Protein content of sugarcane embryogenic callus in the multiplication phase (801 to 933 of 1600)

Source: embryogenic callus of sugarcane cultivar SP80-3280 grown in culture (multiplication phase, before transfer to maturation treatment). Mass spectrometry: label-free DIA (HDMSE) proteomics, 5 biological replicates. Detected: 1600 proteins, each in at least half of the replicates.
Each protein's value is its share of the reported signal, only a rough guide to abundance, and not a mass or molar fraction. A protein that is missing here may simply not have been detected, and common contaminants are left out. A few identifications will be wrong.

{"id": "Sspon.02G0045710-1B", "protein_name": "phospholipase D alpha 1", "amount (ppm)": 310, "found_in": "5/5"}
{"id": "Sspon.01G0025080-2C", "protein_name": "acidic leucine-rich nuclear phosphoprotein 32-related protein 2", "amount (ppm)": 310, "found_in": "5/5"}
{"id": "Sspon.03G0032860-1B", "protein_name": "10-deacetylbaccatin III-10-O-acetyl transferase", "amount (ppm)": 310, "found_in": "5/5"}
{"id": "Sspon.06G0027390-1P", "protein_name": "mRNA splicing factor1", "amount (ppm)": 310, "found_in": "5/5"}
{"id": "Sspon.01G0056200-2D", "protein_name": "protein P21", "amount (ppm)": 310, "found_in": "4/5"}
{"id": "Sspon.07G0011510-1P", "protein_name": "Heat shock 70 kDa protein 14", "amount (ppm)": 310, "found_in": "5/5"}
{"id": "Sspon.08G0000150-1A", "protein_name": "2-oxoglutarate dehydrogenase, mitochondrial-like", "amount (ppm)": 310, "found_in": "5/5"}
{"id": "Sspon.06G0016530-1P", "protein_name": "DEAD-box ATP-dependent RNA helicase 37-like", "amount (ppm)": 310, "found_in": "5/5"}
{"id": "Sspon.01G0047800-1B", "protein_name": "calreticulin-like", "amount (ppm)": 310, "found_in": "5/5"}
{"id": "Sspon.07G0015240-1A", "protein_name": "glyceraldehyde-3-phosphate dehydrogenase 3, cytosolic", "amount (ppm)": 300, "found_in": "5/5"}
{"id": "Sspon.02G0052170-1C", "protein_name": "succinate dehydrogenase1", "amount (ppm)": 300, "found_in": "5/5"}
{"id": "Sspon.07G0004740-2B", "protein_name": "universal stress protein PHOS32", "amount (ppm)": 300, "found_in": "5/5"}
{"id": "Sspon.03G0011050-1A", "protein_name": "calcium-dependent protein kinase 1", "amount (ppm)": 300, "found_in": "5/5"}
{"id": "Sspon.02G0015960-1A", "protein_name": "uncharacterized protein LOC8055578", "amount (ppm)": 300, "found_in": "5/5"}
{"id": "Sspon.06G0004340-1A", "protein_name": "cytochrome c1-2, heme protein, mitochondrial", "amount (ppm)": 300, "found_in": "5/5"}
{"id": "Sspon.03G0032470-2C", "protein_name": "probable aldo-keto reductase 1", "amount (ppm)": 300, "found_in": "5/5"}
{"id": "Sspon.04G0013370-1A", "protein_name": "ubiquitin-conjugating enzyme E2 variant 1C", "amount (ppm)": 300, "found_in": "5/5"}
{"id": "Sspon.02G0021520-3C", "protein_name": "Putative pol polyprotein", "amount (ppm)": 300, "found_in": "5/5"}
{"id": "Sspon.05G0000040-1A", "protein_name": "ras-related protein RABC1", "amount (ppm)": 300, "found_in": "3/5"}
{"id": "Sspon.05G0008290-3C", "protein_name": "malate synthase, glyoxysomal", "amount (ppm)": 300, "found_in": "5/5"}
{"id": "Sspon.05G0025240-2C", "protein_name": "ras-related protein Rab-2-B", "amount (ppm)": 300, "found_in": "5/5"}
{"id": "Sspon.05G0010450-1A", "protein_name": "deoxymugineic acid synthase 1-D-like", "amount (ppm)": 300, "found_in": "5/5"}
{"id": "Sspon.03G0014760-1A", "protein_name": "GTP-binding protein SAR1A", "amount (ppm)": 300, "found_in": "5/5"}
{"id": "Sspon.02G0010400-1A", "protein_name": "UPF0664 stress-induced protein C29B12.11c", "amount (ppm)": 300, "found_in": "5/5"}
{"id": "Sspon.02G0022190-1A", "protein_name": "nitrile-specifier protein 5", "amount (ppm)": 300, "found_in": "5/5"}
{"id": "Sspon.03G0025190-1A", "protein_name": "OB-fold nucleic acid binding domain containing protein", "amount (ppm)": 300, "found_in": "5/5"}
{"id": "Sspon.06G0000420-2B", "protein_name": "Protein EXORDIUM-like 2", "amount (ppm)": 300, "found_in": "5/5"}
{"id": "Sspon.08G0005280-1P", "protein_name": "RNA-binding (RRM/RBD/RNP motifs) family protein", "amount (ppm)": 300, "found_in": "5/5"}
{"id": "Sspon.04G0017420-2C", "protein_name": "60S ribosomal protein L27a-3", "amount (ppm)": 300, "found_in": "5/5"}
{"id": "Sspon.02G0023160-3D", "protein_name": "methylmalonate-semialdehyde dehydrogenase [acylating], mitochondrial", "amount (ppm)": 300, "found_in": "5/5"}
{"id": "Sspon.03G0011900-1P", "protein_name": "RGG repeats nuclear RNA binding protein A", "amount (ppm)": 300, "found_in": "5/5"}
{"id": "Sspon.04G0001210-2C", "protein_name": "quinone oxidoreductase PIG3-like", "amount (ppm)": 300, "found_in": "5/5"}
{"id": "Sspon.01G0032780-1A", "protein_name": "glutathione S-transferase 1", "amount (ppm)": 300, "found_in": "5/5"}
{"id": "Sspon.01G0008860-1T", "protein_name": "ricin B-like lectin R40G2", "amount (ppm)": 290, "found_in": "5/5"}
{"id": "Sspon.06G0022830-3D", "protein_name": "60S ribosomal protein L7-3-like", "amount (ppm)": 290, "found_in": "5/5"}
{"id": "Sspon.03G0011230-2C", "protein_name": "probable aldo-keto reductase 1", "amount (ppm)": 290, "found_in": "5/5"}
{"id": "Sspon.02G0005820-1A", "protein_name": "probable proteasome inhibitor", "amount (ppm)": 290, "found_in": "5/5"}
{"id": "Sspon.07G0037860-1D", "protein_name": "Alanine--tRNA ligase", "amount (ppm)": 290, "found_in": "5/5"}
{"id": "Sspon.05G0012960-1A", "protein_name": "uncharacterized protein LOC8070821", "amount (ppm)": 290, "found_in": "5/5"}
{"id": "Sspon.03G0015310-3C", "protein_name": "lipoamide acyltransferase component of branched-chain alpha-keto acid dehydrogenase complex, mitochondrial", "amount (ppm)": 290, "found_in": "5/5"}
{"id": "Sspon.05G0020400-1P", "protein_name": "alpha-L-arabinofuranosidase 1", "amount (ppm)": 290, "found_in": "5/5"}
{"id": "Sspon.02G0034520-1B", "protein_name": "cell wall protein IFF6-like", "amount (ppm)": 290, "found_in": "5/5"}
{"id": "Sspon.08G0011080-2B", "protein_name": "Protein BOBBER 1", "amount (ppm)": 290, "found_in": "5/5"}
{"id": "Sspon.07G0013790-4D", "protein_name": "aspartic proteinase", "amount (ppm)": 290, "found_in": "5/5"}
{"id": "Sspon.03G0033350-2C", "protein_name": "DEAD-box ATP-dependent RNA helicase 15", "amount (ppm)": 290, "found_in": "5/5"}
{"id": "Sspon.02G0031680-2D", "protein_name": "methyl-CpG-binding domain-containing protein 11", "amount (ppm)": 280, "found_in": "5/5"}
{"id": "Sspon.04G0027210-2C", "protein_name": "T-complex protein 1 subunit gamma", "amount (ppm)": 280, "found_in": "5/5"}
{"id": "Sspon.03G0017690-1A", "protein_name": "T-complex protein 1 subunit beta", "amount (ppm)": 280, "found_in": "5/5"}
{"id": "Sspon.01G0031230-2B", "protein_name": "ras-related protein RABE1c", "amount (ppm)": 280, "found_in": "5/5"}
{"id": "Sspon.08G0007100-4D", "protein_name": "V-type proton ATPase subunit B 2-like", "amount (ppm)": 280, "found_in": "5/5"}
{"id": "Sspon.05G0013460-4D", "protein_name": "primary amine oxidase-like", "amount (ppm)": 280, "found_in": "5/5"}
{"id": "Sspon.07G0003290-2D", "protein_name": "eukaryotic translation initiation factor 3 subunit F", "amount (ppm)": 280, "found_in": "5/5"}
{"id": "Sspon.07G0029590-2C", "protein_name": "ubiquitin-fold modifier 1", "amount (ppm)": 280, "found_in": "5/5"}
{"id": "Sspon.04G0019860-1A", "protein_name": "NADP-dependent D-sorbitol-6-phosphate dehydrogenase", "amount (ppm)": 280, "found_in": "5/5"}
{"id": "Sspon.01G0009320-1P", "protein_name": "Fanconi anemia group I protein homolog", "amount (ppm)": 280, "found_in": "5/5"}
{"id": "Sspon.04G0000320-1A", "protein_name": "probable mediator of RNA polymerase II transcription subunit 36b", "amount (ppm)": 280, "found_in": "5/5"}
{"id": "Sspon.02G0053370-1C", "protein_name": "methyl-CpG-binding domain-containing protein 11-like", "amount (ppm)": 280, "found_in": "5/5"}
{"id": "Sspon.02G0007660-2C", "protein_name": "Serine carboxypeptidase-like", "amount (ppm)": 280, "found_in": "5/5"}
{"id": "Sspon.03G0012320-1A", "protein_name": "probable V-type proton ATPase subunit d", "amount (ppm)": 280, "found_in": "5/5"}
{"id": "Sspon.07G0007790-3C", "protein_name": "Rab GDP dissociation inhibitor alpha", "amount (ppm)": 270, "found_in": "5/5"}
{"id": "Sspon.04G0011810-2C", "protein_name": "Ubiquitin-like modifier-activating enzyme 5", "amount (ppm)": 270, "found_in": "5/5"}
{"id": "Sspon.03G0008460-1A", "protein_name": "threonine synthase, chloroplastic-like", "amount (ppm)": 270, "found_in": "5/5"}
{"id": "Sspon.08G0013320-1A", "protein_name": "probable 2-oxoglutarate-dependent dioxygenase ANS", "amount (ppm)": 270, "found_in": "5/5"}
{"id": "Sspon.01G0009220-3P", "protein_name": "peroxidase 70", "amount (ppm)": 270, "found_in": "5/5"}
{"id": "Sspon.01G0040060-2C", "protein_name": "60S ribosomal protein L37", "amount (ppm)": 270, "found_in": "5/5"}
{"id": "Sspon.02G0022630-1A", "protein_name": "DEAD-box ATP-dependent RNA helicase 52B-like", "amount (ppm)": 270, "found_in": "5/5"}
{"id": "Sspon.08G0011900-4D", "protein_name": "triacylglycerol lipase-like 1", "amount (ppm)": 270, "found_in": "5/5"}
{"id": "Sspon.01G0019080-2P", "protein_name": "Chaperonin CPN60-2, mitochondrial", "amount (ppm)": 270, "found_in": "5/5"}
{"id": "Sspon.02G0010620-2B", "protein_name": "pyruvate dehydrogenase E1 component subunit beta-2, mitochondrial", "amount (ppm)": 270, "found_in": "5/5"}
{"id": "Sspon.03G0036610-2D", "protein_name": "glutaminyl-tRNA synthetase", "amount (ppm)": 270, "found_in": "5/5"}
{"id": "Sspon.04G0008430-1A", "protein_name": "Sister chromatid cohesion protein PDS5 B-B", "amount (ppm)": 270, "found_in": "5/5"}
{"id": "Sspon.04G0004330-1A", "protein_name": "aldehyde dehydrogenase family 2 member B7, mitochondrial-like", "amount (ppm)": 270, "found_in": "5/5"}
{"id": "Sspon.03G0000390-1A", "protein_name": "probable mitochondrial import receptor subunit TOM20", "amount (ppm)": 270, "found_in": "5/5"}
{"id": "Sspon.05G0013010-1A", "protein_name": "SNF1-related protein kinase regulatory subunit gamma-1", "amount (ppm)": 270, "found_in": "5/5"}
{"id": "Sspon.02G0027500-4D", "protein_name": "Glycine-rich RNA-binding protein 3 mitochondrial", "amount (ppm)": 260, "found_in": "5/5"}
{"id": "Sspon.03G0013410-1A", "protein_name": "ubiquitin carboxyl-terminal hydrolase 6", "amount (ppm)": 260, "found_in": "5/5"}
{"id": "Sspon.04G0001820-1P", "protein_name": "T-complex protein 1 subunit alpha", "amount (ppm)": 260, "found_in": "5/5"}
{"id": "Sspon.02G0002670-1A", "protein_name": "xylulose kinase", "amount (ppm)": 260, "found_in": "5/5"}
{"id": "Sspon.07G0022370-1T", "protein_name": "60S ribosomal protein L24", "amount (ppm)": 260, "found_in": "5/5"}
{"id": "Sspon.04G0016560-2B", "protein_name": "Kynurenine formamidase", "amount (ppm)": 260, "found_in": "5/5"}
{"id": "Sspon.01G0006740-1A", "protein_name": "40S ribosomal protein S3a", "amount (ppm)": 260, "found_in": "5/5"}
{"id": "Sspon.04G0010730-3C", "protein_name": "pectinesterase inhibitor 8", "amount (ppm)": 260, "found_in": "5/5"}
{"id": "Sspon.02G0023970-1A", "protein_name": "putative oxidoreductase C1F5.03c", "amount (ppm)": 260, "found_in": "5/5"}
{"id": "Sspon.04G0015680-1A", "protein_name": "DNA damage-inducible protein 1", "amount (ppm)": 260, "found_in": "5/5"}
{"id": "Sspon.08G0001270-3C", "protein_name": "endoplasmin homolog", "amount (ppm)": 260, "found_in": "5/5"}
{"id": "Sspon.01G0012880-3C", "protein_name": "Allene oxide cyclase, chloroplastic", "amount (ppm)": 260, "found_in": "5/5"}
{"id": "Sspon.01G0047030-1B", "protein_name": "chemocyanin precursor", "amount (ppm)": 260, "found_in": "5/5"}
{"id": "Sspon.04G0006800-2B", "protein_name": "tripeptidyl-peptidase 2", "amount (ppm)": 260, "found_in": "5/5"}
{"id": "Sspon.06G0010530-4D", "protein_name": "valine--tRNA ligase, mitochondrial 1", "amount (ppm)": 260, "found_in": "5/5"}
{"id": "Sspon.03G0009370-2B", "protein_name": "persulfide dioxygenase ETHE1 homolog, mitochondrial", "amount (ppm)": 250, "found_in": "5/5"}
{"id": "Sspon.04G0005910-2B", "protein_name": "acetylornithine deacetylase", "amount (ppm)": 250, "found_in": "5/5"}
{"id": "Sspon.05G0036980-1D", "protein_name": "V-type proton ATPase subunit D", "amount (ppm)": 250, "found_in": "5/5"}
{"id": "Sspon.01G0011850-1T", "protein_name": "sucrose synthase 2", "amount (ppm)": 250, "found_in": "5/5"}
{"id": "Sspon.02G0007660-3D", "protein_name": "serine carboxypeptidase-like", "amount (ppm)": 250, "found_in": "5/5"}
{"id": "Sspon.03G0003520-1P", "protein_name": "cinnamoyl-CoA reductase 1", "amount (ppm)": 250, "found_in": "5/5"}
{"id": "Sspon.06G0009700-2B", "protein_name": "Nucleolin 1", "amount (ppm)": 250, "found_in": "5/5"}
{"id": "Sspon.08G0006940-1A", "protein_name": "serine/threonine-protein phosphatase PP2A-1 catalytic subunit", "amount (ppm)": 250, "found_in": "5/5"}
{"id": "Sspon.08G0018620-2C", "protein_name": "peroxidase 3", "amount (ppm)": 250, "found_in": "5/5"}
{"id": "Sspon.04G0021200-1A", "protein_name": "Protein disulfide isomerase-like 1-4", "amount (ppm)": 250, "found_in": "5/5"}
{"id": "Sspon.01G0012920-1A", "protein_name": "guanosine nucleotide diphosphate dissociation inhibitor At5g09550", "amount (ppm)": 250, "found_in": "5/5"}
{"id": "Sspon.08G0010390-1A", "protein_name": "Ubiquitin receptor RAD23c", "amount (ppm)": 250, "found_in": "5/5"}
{"id": "Sspon.02G0032070-1A", "protein_name": "cationic peroxidase SPC4-like", "amount (ppm)": 250, "found_in": "5/5"}
{"id": "Sspon.04G0010070-4D", "protein_name": "gibberellin receptor GID1L2", "amount (ppm)": 250, "found_in": "5/5"}
{"id": "Sspon.05G0015190-2B", "protein_name": "arginase 1, mitochondrial", "amount (ppm)": 250, "found_in": "5/5"}
{"id": "Sspon.02G0042140-1B", "protein_name": "small nuclear ribonucleoprotein-associated protein B'-like", "amount (ppm)": 250, "found_in": "5/5"}
{"id": "Sspon.07G0006600-2B", "protein_name": "Delta-1-pyrroline-5-carboxylate synthase B", "amount (ppm)": 250, "found_in": "5/5"}
{"id": "Sspon.03G0039740-1C", "protein_name": "urate oxidase", "amount (ppm)": 250, "found_in": "5/5"}
{"id": "Sspon.07G0011410-3D", "protein_name": "hexokinase-7", "amount (ppm)": 250, "found_in": "5/5"}
{"id": "Sspon.01G0024520-1P", "protein_name": "5-methyltetrahydropteroyltriglutamate--homocysteine methyltransferase 1", "amount (ppm)": 250, "found_in": "5/5"}
{"id": "Sspon.02G0007500-1A", "protein_name": "probable inactive purple acid phosphatase 1", "amount (ppm)": 250, "found_in": "5/5"}
{"id": "Sspon.02G0018050-1A", "protein_name": "dolichyl-diphosphooligosaccharide--protein glycosyltransferase 48 kDa subunit", "amount (ppm)": 250, "found_in": "5/5"}
{"id": "Sspon.06G0010700-3C", "protein_name": "acyl-CoA-binding protein", "amount (ppm)": 240, "found_in": "5/5"}
{"id": "Sspon.08G0021760-2C", "protein_name": "pyrophosphate--fructose 6-phosphate 1-phosphotransferase subunit beta", "amount (ppm)": 240, "found_in": "5/5"}
{"id": "Sspon.04G0001910-2B", "protein_name": "probable alpha,alpha-trehalose-phosphate synthase", "amount (ppm)": 240, "found_in": "5/5"}
{"id": "Sspon.03G0020230-1A", "protein_name": "Octicosapeptide/Phox/Bem1p family protein", "amount (ppm)": 240, "found_in": "5/5"}
{"id": "Sspon.01G0024710-1A", "protein_name": "threonine--tRNA ligase, mitochondrial 1-like", "amount (ppm)": 240, "found_in": "5/5"}
{"id": "Sspon.05G0026250-1B", "protein_name": "putative mediator of RNA polymerase II transcription subunit 37c", "amount (ppm)": 240, "found_in": "5/5"}
{"id": "Sspon.04G0004570-2B", "protein_name": "Retrotransposon protein Ty1-copia subclass", "amount (ppm)": 240, "found_in": "5/5"}
{"id": "Sspon.07G0002960-3D", "protein_name": "chaperone protein dnaJ 10-like", "amount (ppm)": 240, "found_in": "5/5"}
{"id": "Sspon.05G0012720-2B", "protein_name": "putative metal-nicotianamine transporter YSL5", "amount (ppm)": 240, "found_in": "5/5"}
{"id": "Sspon.01G0009460-2B", "protein_name": "serine/arginine-rich-splicing factor SR34", "amount (ppm)": 240, "found_in": "5/5"}
{"id": "Sspon.06G0013830-1A", "protein_name": "Serine hydroxymethyltransferase 4", "amount (ppm)": 240, "found_in": "5/5"}
{"id": "Sspon.01G0049240-1B", "protein_name": "protein STRICTOSIDINE SYNTHASE-LIKE 3", "amount (ppm)": 240, "found_in": "5/5"}
{"id": "Sspon.05G0004990-1P", "protein_name": "fasciclin-like arabinogalactan protein 8", "amount (ppm)": 240, "found_in": "5/5"}
{"id": "Sspon.06G0009270-2D", "protein_name": "gamma-aminobutyrate transaminase 1, mitochondrial", "amount (ppm)": 240, "found_in": "5/5"}
{"id": "Sspon.01G0048570-1B", "protein_name": "40S ribosomal protein S15", "amount (ppm)": 240, "found_in": "5/5"}
{"id": "Sspon.06G0032050-1C", "protein_name": "T-complex protein 1 subunit theta", "amount (ppm)": 240, "found_in": "5/5"}
{"id": "Sspon.07G0003330-2B", "protein_name": "Histone deacetylase HDT2", "amount (ppm)": 240, "found_in": "5/5"}
{"id": "Sspon.03G0010040-1A", "protein_name": "Cytosolic isocitrate dehydrogenase", "amount (ppm)": 240, "found_in": "5/5"}
{"id": "Sspon.01G0046680-2D", "protein_name": "Alba DNA/RNA-binding protein", "amount (ppm)": 240, "found_in": "5/5"}
{"id": "Sspon.02G0032750-2C", "protein_name": "GTP-binding protein SAR1A", "amount (ppm)": 240, "found_in": "5/5"}
{"id": "Sspon.02G0016740-3C", "protein_name": "phosphoenolpyruvate carboxylase 2", "amount (ppm)": 240, "found_in": "5/5"}
{"id": "Sspon.02G0023570-1A", "protein_name": "Leucine-rich repeat extensin-like protein 6", "amount (ppm)": 240, "found_in": "5/5"}